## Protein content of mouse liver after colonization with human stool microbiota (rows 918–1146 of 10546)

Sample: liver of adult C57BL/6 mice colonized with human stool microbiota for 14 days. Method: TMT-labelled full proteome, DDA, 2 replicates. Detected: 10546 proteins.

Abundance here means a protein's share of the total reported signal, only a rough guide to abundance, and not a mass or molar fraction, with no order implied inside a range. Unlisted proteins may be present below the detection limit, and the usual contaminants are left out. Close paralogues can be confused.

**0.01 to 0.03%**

| gene name | description |
| --- | --- |
| Abca6 | ATP-binding cassette sub-family A member 6 |
| Acin1 | Apoptotic chromatin condensation inducer in the nucleus |
| Acot1 | Acyl-coenzyme A thioesterase 1 |
| Acss3 | Acyl-CoA synthetase short-chain family member 3, mitochondrial |
| Actn1 | Alpha-actinin-1 |
| Adrm1 | Proteasomal ubiquitin receptor ADRM1 |
| Agmat | Guanidino acid hydrolase, mitochondrial |
| Ahcyl1 | S-adenosylhomocysteine hydrolase-like protein 1 |
| Akap9 | A-kinase anchor protein 9 |
| Amt | Aminomethyltransferase, mitochondrial |
| Anpep | Aminopeptidase N |
| Aox1 | Aldehyde oxidase 1 |
| Ap1b1 | AP-1 complex subunit beta-1 |
| Ap1g1 | AP-1 complex subunit gamma-1 |
| Ap2a1 | AP-2 complex subunit alpha-1 |
| Ap3d1 | AP-3 complex subunit delta-1 |
| Apoa2 | Apolipoprotein A-II |
| Apool | MICOS complex subunit Mic27 |
| Arfgap2 | ADP-ribosylation factor GTPase-activating protein 2 |
| Arfgef2 | Brefeldin A-inhibited guanine nucleotide-exchange protein 2 |
| Arhgdia | Rho GDP-dissociation inhibitor 1 |
| Aspg | 60 kDa lysophospholipase |
| Atox1 | Copper transport protein ATOX1 |
| Atp2b1 | Plasma membrane calcium-transporting ATPase 1 |
| Atp5f1d | ATP synthase F(1) complex subunit delta, mitochondrial |
| Atp5mf | ATP synthase F(0) complex subunit f, mitochondrial |
| Auh | Methylglutaconyl-CoA hydratase, mitochondrial |
| Blmh | Bleomycin hydrolase |
| Btf3l4 | Transcription factor BTF3 homolog 4 |
| Caprin1 | Caprin-1 |
| Capzb | F-actin-capping protein subunit beta |
| Cbr4 | 3-oxoacyl-[acyl-carrier-protein] reductase |
| Cdc37 | Hsp90 co-chaperone Cdc37 |
| Cdk5rap3 | CDK5 regulatory subunit-associated protein 3 |
| Cfh | Complement factor H |
| Chd4 | Chromodomain-helicase-DNA-binding protein 4 |
| Clasp1 | CLIP-associating protein 1 |
| Clip1 | CAP-Gly domain-containing linker protein 1 |
| Clta | Clathrin light chain A |
| Clu | Clusterin |
| Cmas | N-acylneuraminate cytidylyltransferase |
| Cnot1 | CCR4-NOT transcription complex subunit 1 |
| Coasy | Bifunctional coenzyme A synthase |
| Col6a1 | Collagen alpha-1(VI) chain |
| Coq8a | Atypical kinase COQ8A, mitochondrial |
| Cp | Ceruloplasmin |
| Cpb1 | carboxypeptidase B1 (Tissue) |
| Cse1l | Exportin-2 |
| Ctrb1 | Chymotrypsinogen B |
| Ctsh | Pro-cathepsin H |
| Cul3 | Cullin-3 |
| Cyfip2 | Cytoplasmic FMR1-interacting protein 2 |
| Cyp2d10 | Cytochrome P450 2D10 |
| Cyp4a10 | Cytochrome P450 4A10 |
| Cyp4v2 | Cytochrome P450 4V2 |
| Cyp51a1 | Lanosterol 14-alpha demethylase |
| Dap | Death-associated protein 1 |
| Dctn1 | Dynactin subunit 1 |
| Dctn2 | Dynactin subunit 2 |
| Ddx21 | Nucleolar RNA helicase 2 |
| Dhfr | Dihydrofolate reductase |
| Diaph1 | Protein diaphanous homolog 1 |
| Dlg4 | Disks large homolog 4 |
| Dnaja2 | DnaJ homolog subfamily A member 2 |
| Dnajc13 | DnaJ heat shock protein family (Hsp40) member C13 |
| Dnm3 | Dynamin-3 |
| Dstn | Destrin |
| Dync1i2 | Cytoplasmic dynein 1 intermediate chain 2 |
| Dynll2 | Dynein light chain 2, cytoplasmic |
| Echdc3 | Enoyl-CoA hydratase domain-containing protein 3, mitochondrial |
| Ehd3 | EH domain-containing protein 3 |
| Eif3j1 | Eukaryotic translation initiation factor 3 subunit J-A |
| Eif4a2 | Eukaryotic initiation factor 4A-II |
| Eif4h | Eukaryotic translation initiation factor 4H |
| Eif5 | Eukaryotic translation initiation factor 5 |
| Emc1 | ER membrane protein complex subunit 1 |
| Enpep | Glutamyl aminopeptidase |
| Epb41 | Protein 4.1 |
| Epb41l2 | Band 4.1-like protein 2 |
| Ethe1 | Persulfide dioxygenase ETHE1, mitochondrial |
| Etnppl | Ethanolamine-phosphate phospho-lyase |
| Fbl | rRNA 2'-O-methyltransferase fibrillarin |
| Fth1 | Ferritin heavy chain |
| G3bp2 | Ras GTPase-activating protein-binding protein 2 |
| Galm | Galactose mutarotase |
| Gart | Trifunctional purine biosynthetic protein adenosine-3 |
| Gclc | Glutamate--cysteine ligase catalytic subunit |
| Gdi1 | Rab GDP dissociation inhibitor alpha |
| Ggcx | Vitamin K-dependent gamma-carboxylase |
| Glod4 | Glyoxalase domain-containing protein 4 |
| Gmps | GMP synthase [glutamine-hydrolyzing] |
| Gne | Bifunctional UDP-N-acetylglucosamine 2-epimerase/N-acetylmannosamine kinase |
| Golga4 | Golgin subfamily A member 4 |
| Gpd1l | Glycerol-3-phosphate dehydrogenase 1-like protein |
| Gsn | Gelsolin |
| Gspt1 | Eukaryotic peptide chain release factor GTP-binding subunit ERF3A |
| Gsr | Glutathione reductase, mitochondrial |
| Gsta5 | Glutathione S-transferase |
| Gstm3 | Glutathione S-transferase Mu 3 |
| H2-K1 | H-2 class I histocompatibility antigen, K-B alpha chain |
| Hars1 | Histidine--tRNA ligase, cytoplasmic |
| Hdgf | Hepatoma-derived growth factor |
| Helz2 | 3'-5' exoribonuclease HELZ2 |
| Hmgcs1 | Hydroxymethylglutaryl-CoA synthase, cytoplasmic |
| Hnrnpab | Heterogeneous nuclear ribonucleoprotein A/B |
| Hnrnpul2 | Heterogeneous nuclear ribonucleoprotein U-like protein 2 |
| Hp1bp3 | Heterochromatin protein 1-binding protein 3 |
| Hsd17b13 | 17-beta-hydroxysteroid dehydrogenase 13 |
| Hsd17b8 | (3R)-3-hydroxyacyl-CoA dehydrogenase |
| Hsd3b3 | 3 beta-hydroxysteroid dehydrogenase/Delta 5-->4-isomerase type 3 |
| Iars2 | Isoleucine--tRNA ligase, mitochondrial |
| Idh3g | Isocitrate dehydrogenase [NAD] subunit gamma 1, mitochondrial |
| Ilk | Scaffold protein ILK |
| Itih4 | Inter alpha-trypsin inhibitor, heavy chain 4 |
| Itsn1 | Intersectin-1 |
| Larp1 | La-related protein 1 |
| Lmnb2 | Lamin-B2 |
| Lrba | Lipopolysaccharide-responsive and beige-like anchor protein |
| Lrpap1 | Alpha-2-macroglobulin receptor-associated protein |
| Lypla1 | Acyl-protein thioesterase 1 |
| M6pr | Cation-dependent mannose-6-phosphate receptor |
| Map2k1 | Dual specificity mitogen-activated protein kinase kinase 1 |
| Mpc1 | Mitochondrial pyruvate carrier 1 |
| Mpst | 3-mercaptopyruvate sulfurtransferase |
| Mri1 | Methylthioribose-1-phosphate isomerase |
| Mybbp1a | Myb-binding protein 1A |
| Myh14 | Myosin-14 |
| Myl6 | Myosin light polypeptide 6 |
| Naxd | ATP-dependent (S)-NAD(P)H-hydrate dehydratase |
| Ndufa10 | NADH dehydrogenase [ubiquinone] 1 alpha subcomplex subunit 10, mitochondrial |
| Ndufa13 | NADH dehydrogenase [ubiquinone] 1 alpha subcomplex subunit 13 |
| Ndufa2 | NADH dehydrogenase [ubiquinone] 1 alpha subcomplex subunit 2 |
| Ndufa5 | NADH dehydrogenase [ubiquinone] 1 alpha subcomplex subunit 5 |
| Ndufa6 | NADH dehydrogenase [ubiquinone] 1 alpha subcomplex subunit 6 |
| Ndufa7 | NADH dehydrogenase [ubiquinone] 1 alpha subcomplex subunit 7 |
| Ndufa8 | NADH dehydrogenase [ubiquinone] 1 alpha subcomplex subunit 8 |
| Ndufb10 | NADH dehydrogenase [ubiquinone] 1 beta subcomplex subunit 10 |
| Ndufc2 | NADH dehydrogenase [ubiquinone] 1 subunit C2 |
| Nit1 | Deaminated glutathione amidase |
| Npepps | Puromycin-sensitive aminopeptidase |
| Nsdhl | Sterol-4-alpha-carboxylate 3-dehydrogenase, decarboxylating |
| Nudt12 | NAD-capped RNA hydrolase NUDT12 |
| Pabpc4 | Polyadenylate-binding protein |
| Pafah1b1 | Platelet-activating factor acetylhydrolase IB subunit beta |
| Pals2 | Protein PALS2 |
| Pds5b | Sister chromatid cohesion protein PDS5 homolog B |
| Pfkfb1 | 6-phosphofructo-2-kinase/fructose-2,6-bisphosphatase 1 |
| Pgls | 6-phosphogluconolactonase |
| Pgm3 | Phosphoacetylglucosamine mutase |
| Pi4ka | Phosphatidylinositol 4-kinase alpha |
| Pigr | Polymeric immunoglobulin receptor |
| Pmpca | Mitochondrial-processing peptidase subunit alpha |
| Pnpo | Pyridoxine-5'-phosphate oxidase |
| Pon1 | Serum paraoxonase/arylesterase 1 |
| Ppa2 | Inorganic pyrophosphatase 2, mitochondrial |
| Ppp1r7 | Protein phosphatase 1 regulatory subunit 7 |
| Preb | Guanine nucleotide-exchange factor SEC12 |
| Prkar2a | cAMP-dependent protein kinase type II-alpha regulatory subunit |
| Prpf19 | Pre-mRNA-processing factor 19 |
| Prps1 | Ribose-phosphate pyrophosphokinase 1 |
| Psmb1 | Proteasome subunit beta type-1 |
| Psmb2 | Proteasome subunit beta type-2 |
| Psmb3 | Proteasome subunit beta type-3 |
| Psmb6 | Proteasome subunit beta type-6 |
| Psmb7 | Proteasome subunit beta type-7 |
| Psmd4 | 26S proteasome non-ATPase regulatory subunit 4 |
| Pter | N-acetyltaurine hydrolase |
| Ptms | Parathymosin |
| Pycr3 | Pyrroline-5-carboxylate reductase 3 |
| Rab5a | Ras-related protein Rab-5A |
| Rac1 | Ras-related C3 botulinum toxin substrate 1 |
| Rai14 | Ankycorbin |
| Rdh11 | Retinol dehydrogenase 11 |
| Reep6 | Receptor expression-enhancing protein 6 |
| Retsat | All-trans-retinol 13,14-reductase |
| Rhoa | Transforming protein RhoA |
| Rmdn2 | Regulator of microtubule dynamics protein 2 |
| Rmdn3 | Regulator of microtubule dynamics protein 3 |
| Rock1 | Rho-associated protein kinase 1 |
| Rock2 | Rho-associated protein kinase 2 |
| Rpl38 | Large ribosomal subunit protein eL38 |
| Rps14 | Small ribosomal subunit protein uS11 |
| Rps24 | Small ribosomal subunit protein eS24 |
| Rps28 | Small ribosomal subunit protein eS28 |
| Rps29 | Small ribosomal subunit protein uS14 |
| Safb | Scaffold attachment factor B1 |
| Samm50 | Sorting and assembly machinery component 50 homolog |
| Sbds | Ribosome maturation protein SBDS |
| Sec16a | Protein transport protein Sec16A |
| Sec22b | Vesicle-trafficking protein SEC22b |
| Sec24c | Sec24-related gene family, member C (S. cerevisiae) |
| Sec61a1 | Protein transport protein Sec61 subunit alpha isoform 1 |
| Sec62 | Translocation protein SEC62 |
| Septin6 | Septin-6 |
| Septin7 | Septin-7 |
| Sf3b1 | Splicing factor 3B subunit 1 |
| Sf3b2 | Splicing factor 3B subunit 2 |
| Sf3b3 | Splicing factor 3B subunit 3 |
| Sgpl1 | Sphingosine-1-phosphate lyase 1 |
| Slc25a12 | Electrogenic aspartate/glutamate antiporter SLC25A12, mitochondrial |
| Slc38a3 | Sodium-coupled neutral amino acid transporter 3 |
| Slco1b2 | Solute carrier organic anion transporter family member 1B2 |
| Smc3 | Structural maintenance of chromosomes protein 3 |
| Snx2 | Sorting nexin-2 |
| Sorbs2 | Sorbin and SH3 domain-containing protein 2 |
| Srcin1 | SRC kinase signaling inhibitor 1 |
| Srp54 | Signal recognition particle subunit SRP54 |
| Srrt | Serrate RNA effector molecule homolog |
| Stmn1 | Stathmin |
| Sult2a8 | Sulfotransferase 2A8 |
| Syne2 | Nesprin-2 |
| Tfg | TFG protein |
| Timm44 | Mitochondrial import inner membrane translocase subunit TIM44 |
| Tmod3 | Tropomodulin-3 |
| Tnks1bp1 | 182 kDa tankyrase-1-binding protein |
| Top1 | DNA topoisomerase 1 |
| Trip11 | Thyroid hormone receptor interactor 11 |
| Ttc38 | Tetratricopeptide repeat protein 38 |
| Txn2 | Thioredoxin, mitochondrial |
| Txnl1 | Thioredoxin-like protein 1 |
| Ufd1 | Ubiquitin recognition factor in ER-associated degradation protein 1 |
| Ufl1 | E3 UFM1-protein ligase 1 |
| Ugt1a6 | UDP-glucuronosyltransferase 1A6 |
| Uqcr10 | Cytochrome b-c1 complex subunit 9 |
| Usp47 | Ubiquitin carboxyl-terminal hydrolase 47 |
| Vps13d | Vacuolar protein sorting 13D |
| Wdr7 | WD repeat-containing protein 7 |
| Xpo1 | Exportin-1 |
| Xylb | Xylulose kinase |